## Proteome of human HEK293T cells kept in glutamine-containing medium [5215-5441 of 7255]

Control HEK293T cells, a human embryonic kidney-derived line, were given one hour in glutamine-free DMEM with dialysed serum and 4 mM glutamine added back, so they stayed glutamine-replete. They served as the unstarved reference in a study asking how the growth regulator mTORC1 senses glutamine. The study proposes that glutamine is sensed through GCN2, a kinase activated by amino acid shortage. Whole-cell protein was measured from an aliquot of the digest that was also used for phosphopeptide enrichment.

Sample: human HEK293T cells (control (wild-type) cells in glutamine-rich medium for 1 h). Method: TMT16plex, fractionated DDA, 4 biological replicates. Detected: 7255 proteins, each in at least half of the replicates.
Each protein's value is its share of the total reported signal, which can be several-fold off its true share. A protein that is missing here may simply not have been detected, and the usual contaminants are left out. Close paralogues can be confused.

gene,accession,protein_name,share (ppm)
TRIM47,Q96LD4,E3 ubiquitin-protein ligase TRIM47,13
TSPAN15,O95858,Tetraspanin-15,13
VPS13A,Q96RL7,Intermembrane lipid transfer protein VPS13A,13
HPS6,Q86YV9,BLOC-2 complex member HPS6,13
TEPSIN,Q96N21,AP-4 complex accessory subunit Tepsin,13
SURF1,Q15526,Surfeit locus protein 1,13
RRAGC,Q9HB90,Ras-related GTP-binding protein C,13
TMEM245,Q9H330,Transmembrane protein 245,13
MIDEAS,Q6PJG2,Mitotic deacetylase-associated SANT domain protein,13
PTPN2,P17706,Tyrosine-protein phosphatase non-receptor type 2,13
CD109,Q6YHK3,CD109 antigen,13
MTM1,Q13496,Myotubularin,13
ARMCX5,Q6P1M9,Armadillo repeat-containing X-linked protein 5,13
CLASRP,Q8N2M8,CLK4-associating serine/arginine rich protein,13
FAM20B,O75063,Glycosaminoglycan xylosylkinase,13
MEX3B,Q6ZN04,RNA-binding protein MEX3B,13
FAM177A1,Q8N128,Protein FAM177A1,13
MTMR12,Q9C0I1,Myotubularin-related protein 12,13
ERICH5,Q6P6B1,Glutamate-rich protein 5,13
SYTL4,Q96C24,Synaptotagmin-like protein 4,13
TIMM29,Q9BSF4,Mitochondrial import inner membrane translocase subunit Tim29,13
PNPLA6,Q8IY17,Patatin-like phospholipase domain-containing protein 6,13
L3MBTL3,Q96JM7,Lethal(3)malignant brain tumor-like protein 3,13
NUDT15,Q9NV35,Nucleotide triphosphate diphosphatase NUDT15,13
SUPT20H,Q8NEM7,Transcription factor SPT20 homolog,13
MAGI3,Q5TCQ9,"Membrane-associated guanylate kinase, WW and PDZ domain-containing protein 3",13
PFDN4,Q9NQP4,Prefoldin subunit 4,13
YIF1B,Q5BJH7,Protein YIF1B,13
DCAF16,Q9NXF7,DDB1- and CUL4-associated factor 16,13
FOXP4,Q8IVH2,Forkhead box protein P4,13
ZNF687,Q8N1G0,Zinc finger protein 687,13
TESC,Q96BS2,Calcineurin B homologous protein 3,13
ABCC5,O15440,ATP-binding cassette sub-family C member 5,13
SCLT1,Q96NL6,Sodium channel and clathrin linker 1,13
JTB,O76095,Protein JTB,13
APLP2,Q06481,Amyloid beta precursor like protein 2,13
POLR1F,Q3B726,DNA-directed RNA polymerase I subunit RPA43,13
MED10,Q9BTT4,Mediator of RNA polymerase II transcription subunit 10,13
OPA3,Q9H6K4,Optic atrophy 3 protein,13
ANKRD27,Q96NW4,Ankyrin repeat domain-containing protein 27,13
MND1,Q9BWT6,Meiotic nuclear division protein 1 homolog,13
DCAF8,Q5TAQ9,DDB1- and CUL4-associated factor 8,13
LRRC8E,Q6NSJ5,Volume-regulated anion channel subunit LRRC8E,13
TYK2,P29597,Non-receptor tyrosine-protein kinase TYK2,13
SLC7A11,Q9UPY5,Cystine/glutamate transporter,13
F11R,Q9Y624,Junctional adhesion molecule A,13
FLYWCH2,Q96CP2,FLYWCH family member 2,13
SH2D4A,Q9H788,SH2 domain-containing protein 4A,13
DPP8,Q6V1X1,Dipeptidyl peptidase 8,13
TCF12,Q99081,Transcription factor 12,13
SH3BP1,Q9Y3L3,SH3 domain-binding protein 1,13
SLC39A6,Q13433,Zinc transporter ZIP6,13
BLOC1S4,Q9NUP1,Biogenesis of lysosome-related organelles complex 1 subunit 4,13
POLR3K,Q9Y2Y1,DNA-directed RNA polymerase III subunit RPC10,13
PSMG4,Q5JS54,Proteasome assembly chaperone 4,13
BIRC2,Q13490,Baculoviral IAP repeat-containing protein 2,13
SP3,Q02447,Transcription factor Sp3,13
RRM2B,Q7LG56,Ribonucleoside-diphosphate reductase subunit M2 B,13
ALKBH2,Q6NS38,DNA oxidative demethylase ALKBH2,13
ERCC1,P07992,DNA excision repair protein ERCC-1,13
TTC12,Q9H892,Tetratricopeptide repeat protein 12,13
PECR,Q9BY49,Peroxisomal trans-2-enoyl-CoA reductase,13
LIAS,O43766,"Lipoyl synthase, mitochondrial",13
LYRM2,Q9NU23,LYR motif-containing protein 2,13
GNG2,P59768,Guanine nucleotide-binding protein G(I)/G(S)/G(O) subunit gamma-2,13
GCAT,O75600,"2-amino-3-ketobutyrate coenzyme A ligase, mitochondrial",13
PER1,O15534,Period circadian protein homolog 1,13
SEC14L2,O76054,SEC14-like protein 2,13
CAMLG,P49069,Guided entry of tail-anchored proteins factor CAMLG,13
ACSL6,Q9UKU0,Long-chain-fatty-acid--CoA ligase 6,12
RSAD1,Q9HA92,"Radical S-adenosyl methionine domain-containing protein 1, mitochondrial",12
MRTFA,Q969V6,Myocardin-related transcription factor A,12
EFR3A,Q14156,Protein EFR3 homolog A,12
KIF16B,Q96L93,Kinesin-like protein KIF16B,12
APPL2,Q8NEU8,DCC-interacting protein 13-beta,12
HERC1,Q15751,Probable E3 ubiquitin-protein ligase HERC1,12
FBRS,Q9HAH7,Probable fibrosin-1,12
TTC3,P53804,E3 ubiquitin-protein ligase TTC3,12
ELOVL4,Q9GZR5,Very long chain fatty acid elongase 4,12
LMBRD2,Q68DH5,G-protein coupled receptor-associated protein LMBRD2,12
HMGXB4,Q9UGU5,HMG domain-containing protein 4,12
OSGEPL1,Q9H4B0,"tRNA N6-adenosine threonylcarbamoyltransferase, mitochondrial",12
PHF23,Q9BUL5,PHD finger protein 23,12
ACAD8,Q9UKU7,"Isobutyryl-CoA dehydrogenase, mitochondrial",12
CSPG4,Q6UVK1,Chondroitin sulfate proteoglycan 4,12
PHF20L1,A8MW92,PHD finger protein 20-like protein 1,12
SETD7,Q8WTS6,Histone-lysine N-methyltransferase SETD7,12
PLIN2,Q99541,Perilipin-2,12
IFT140,Q96RY7,Intraflagellar transport protein 140 homolog,12
IFT22,Q9H7X7,Intraflagellar transport protein 22 homolog,12
KIFAP3,Q92845,Kinesin-associated protein 3,12
KPNA4,O00629,Importin subunit alpha-3,12
TBC1D31,Q96DN5,TBC1 domain family member 31,12
PIKFYVE,Q9Y2I7,1-phosphatidylinositol 3-phosphate 5-kinase,12
QPCTL,Q9NXS2,Glutaminyl-peptide cyclotransferase-like protein,12
SLC44A2,Q8IWA5,Choline transporter-like protein 2,12
MOCS2,O96007,Molybdopterin synthase catalytic subunit,12
NUS1,Q96E22,Dehydrodolichyl diphosphate synthase complex subunit NUS1,12
PHACTR4,Q8IZ21,Phosphatase and actin regulator 4,12
PRR36,Q9H6K5,Proline-rich protein 36,12
KPTN,Q9Y664,KICSTOR complex protein kaptin,12
PMM1,Q92871,Phosphomannomutase 1,12
NCEH1,Q6PIU2,Neutral cholesterol ester hydrolase 1,12
CCDC127,Q96BQ5,Coiled-coil domain-containing protein 127,12
C1orf50,Q9BV19,Uncharacterized protein C1orf50,12
STAT2,P52630,Signal transducer and activator of transcription 2,12
SNX7,Q9UNH6,Sorting nexin-7,12
PPP1R14C,Q8TAE6,Protein phosphatase 1 regulatory subunit 14C,12
ABHD16A,O95870,Phosphatidylserine lipase ABHD16A,12
TTC17,Q96AE7,Tetratricopeptide repeat protein 17,12
F8A1,P23610,40-kDa huntingtin-associated protein,12
NEPRO,Q6NW34,Nucleolus and neural progenitor protein,12
MICAL1,Q8TDZ2,[F-actin]-monooxygenase MICAL1,12
INTS15,Q96N11,Integrator complex subunit 15,12
POLR1D,P0DPB6,DNA-directed RNA polymerases I and III subunit RPAC2,12
VEZF1,Q14119,Vascular endothelial zinc finger 1,12
ANKRD39,Q53RE8,Ankyrin repeat domain-containing protein 39,12
PRKAR1B,P31321,cAMP-dependent protein kinase type I-beta regulatory subunit,12
ATAD5,Q96QE3,ATPase family AAA domain-containing protein 5,12
FKBP14,Q9NWM8,Peptidyl-prolyl cis-trans isomerase FKBP14,12
TDP2,O95551,Tyrosyl-DNA phosphodiesterase 2,12
MALSU1,Q96EH3,Mitochondrial assembly of ribosomal large subunit protein 1,12
PRR3,P79522,Proline-rich protein 3,12
ATP7A,Q04656,Copper-transporting ATPase 1,12
GREB1L,Q9C091,GREB1-like protein,12
DENND6A,Q8IWF6,Protein DENND6A,12
DDX59,Q5T1V6,Probable ATP-dependent RNA helicase DDX59,12
GTPBP8,Q8N3Z3,GTP-binding protein 8,12
REEP6,Q96HR9,Receptor expression-enhancing protein 6,12
PLA2G4A,P47712,Cytosolic phospholipase A2,12
IQCN,Q9H0B3,IQ domain-containing protein N,12
DHRS13,Q6UX07,Dehydrogenase/reductase SDR family member 13,12
ZC2HC1A,Q96GY0,Zinc finger C2HC domain-containing protein 1A,12
TRIM38,O00635,E3 ubiquitin-protein ligase TRIM38,12
SMPDL3B,Q92485,Acid sphingomyelinase-like phosphodiesterase 3b,12
TANK,Q92844,TRAF family member-associated NF-kappa-B activator,12
DYNC2LI1,Q8TCX1,Cytoplasmic dynein 2 light intermediate chain 1,12
CD81,P60033,CD81 antigen,12
MTUS1,Q9ULD2,Microtubule-associated tumor suppressor 1,12
TTC28,Q96AY4,Tetratricopeptide repeat protein 28,12
BST2,Q10589,Bone marrow stromal antigen 2,12
RAB32,Q13637,Ras-related protein Rab-32,12
TMEM230,Q96A57,Transmembrane protein 230,12
IFT88,Q13099,Intraflagellar transport protein 88 homolog,12
PEX12,O00623,Peroxisome assembly protein 12,12
MANEA,Q5SRI9,"Glycoprotein endo-alpha-1,2-mannosidase",12
PLP2,Q04941,Proteolipid protein 2,12
STK33,Q9BYT3,Serine/threonine-protein kinase 33,12
ZNF740,Q8NDX6,Zinc finger protein 740,12
CEP44,Q9C0F1,Centrosomal protein of 44 kDa,12
KDM2B,Q8NHM5,Lysine-specific demethylase 2B,12
CENPH,Q9H3R5,Centromere protein H,12
SLC12A9,Q9BXP2,Solute carrier family 12 member 9,12
TDG,Q13569,G/T mismatch-specific thymine DNA glycosylase,12
E4F1,Q66K89,Transcription factor E4F1,12
COX17,Q14061,Cytochrome c oxidase copper chaperone,12
UQCC3,Q6UW78,Ubiquinol-cytochrome-c reductase complex assembly factor 3,11
ERGIC2,Q96RQ1,Endoplasmic reticulum-Golgi intermediate compartment protein 2,11
SIK3,Q9Y2K2,Serine/threonine-protein kinase SIK3,11
CIR1,Q86X95,Corepressor interacting with RBPJ 1,11
WRAP73,Q9P2S5,WD repeat-containing protein WRAP73,11
ABHD5,Q8WTS1,1-acylglycerol-3-phosphate O-acyltransferase ABHD5,11
REEP2,Q9BRK0,Receptor expression-enhancing protein 2,11
LAMTOR4,Q0VGL1,Ragulator complex protein LAMTOR4,11
SH2B1,Q9NRF2,SH2B adapter protein 1,11
COPRS,Q9NQ92,Coordinator of PRMT5 and differentiation stimulator,11
POMGNT2,Q8NAT1,"Protein O-linked-mannose beta-1,4-N-acetylglucosaminyltransferase 2",11
PAAF1,Q9BRP4,Proteasomal ATPase-associated factor 1,11
NKAPD1,Q6ZUT1,Uncharacterized protein NKAPD1,11
MRPL54,Q6P161,Large ribosomal subunit protein mL54,11
OTUD3,Q5T2D3,OTU domain-containing protein 3,11
CENPX,A8MT69,Centromere protein X,11
LSM5,Q9Y4Y9,U6 snRNA-associated Sm-like protein LSm5,11
PLA2G15,Q8NCC3,Lysosomal phospholipase A and acyltransferase,11
FBXL20,Q96IG2,F-box/LRR-repeat protein 20,11
SF3B5,Q9BWJ5,Splicing factor 3B subunit 5,11
RNF187,Q5TA31,E3 ubiquitin-protein ligase RNF187,11
LRRC14,Q15048,Leucine-rich repeat-containing protein 14,11
SPTB,P11277,"Spectrin beta chain, erythrocytic",11
GEMIN8,Q9NWZ8,Gem-associated protein 8,11
MED22,Q15528,Mediator of RNA polymerase II transcription subunit 22,11
RDH10,Q8IZV5,Retinol dehydrogenase 10,11
CDC26,Q8NHZ8,Anaphase-promoting complex subunit CDC26,11
MUL1,Q969V5,Mitochondrial ubiquitin ligase activator of NFKB 1,11
MED25,Q71SY5,Mediator of RNA polymerase II transcription subunit 25,11
PXDN,Q92626,Peroxidasin homolog,11
RCOR3,Q9P2K3,REST corepressor 3,11
ZRSR2,Q15696,U2 small nuclear ribonucleoprotein auxiliary factor 35 kDa subunit-related protein 2,11
MOCS1,Q9NZB8,Molybdenum cofactor biosynthesis protein 1,11
CENPC,Q03188,Centromere protein C,11
DDX11,Q96FC9,ATP-dependent DNA helicase DDX11,11
CEP128,Q6ZU80,Centrosomal protein of 128 kDa,11
TRAF6,Q9Y4K3,TNF receptor-associated factor 6,11
B3GAT3,O94766,Galactosylgalactosylxylosylprotein 3-beta-glucuronosyltransferase 3,11
FBXL19,Q6PCT2,F-box/LRR-repeat protein 19,11
MOCOS,Q96EN8,Molybdenum cofactor sulfurase,11
OVCA2,Q8WZ82,Esterase OVCA2,11
RAB39A,Q14964,Ras-related protein Rab-39A,11
BOLA1,Q9Y3E2,BolA-like protein 1,11
SEPTIN5,Q99719,Septin-5,11
ADAM17,P78536,Disintegrin and metalloproteinase domain-containing protein 17,11
COQ8B,Q96D53,"Atypical kinase COQ8B, mitochondrial",11
FBXL12,Q9NXK8,F-box/LRR-repeat protein 12,11
TRAPPC6A,O75865,Trafficking protein particle complex subunit 6A,11
MAGED4,Q96JG8,Melanoma-associated antigen D4,11
KDM4B,O94953,Lysine-specific demethylase 4B,11
FBXO3,Q9UK99,F-box only protein 3,11
FARP1,Q9Y4F1,"FERM, ARHGEF and pleckstrin domain-containing protein 1",11
BAHD1,Q8TBE0,Bromo adjacent homology domain-containing 1 protein,11
CECR2,Q9BXF3,Chromatin remodeling regulator CECR2,11
POM121,Q96HA1,Nuclear envelope pore membrane protein POM 121,11
RNF123,Q5XPI4,E3 ubiquitin-protein ligase RNF123,11
TLE5,Q08117,TLE family member 5,11
CARMIL2,Q6F5E8,"Capping protein, Arp2/3 and myosin-I linker protein 2",11
DYM,Q7RTS9,Dymeclin,11
BRPF3,Q9ULD4,Bromodomain and PHD finger-containing protein 3,11
ABAT,P80404,"4-aminobutyrate aminotransferase, mitochondrial",11
LEF1,Q9UJU2,Lymphoid enhancer-binding factor 1,11
PLXNA1,Q9UIW2,Plexin-A1,11
RABEP2,Q9H5N1,Rab GTPase-binding effector protein 2,11
PRR14,Q9BWN1,Proline-rich protein 14,11
MON1B,Q7L1V2,Vacuolar fusion protein MON1 homolog B,11
ARL6IP4,Q66PJ3,ADP-ribosylation factor-like protein 6-interacting protein 4,11
RAB3C,Q96E17,Ras-related protein Rab-3C,11
RHBDD2,Q6NTF9,Rhomboid domain-containing protein 2,11
ING3,Q9NXR8,Inhibitor of growth protein 3,11
MZT1,Q08AG7,Mitotic-spindle organizing protein 1,11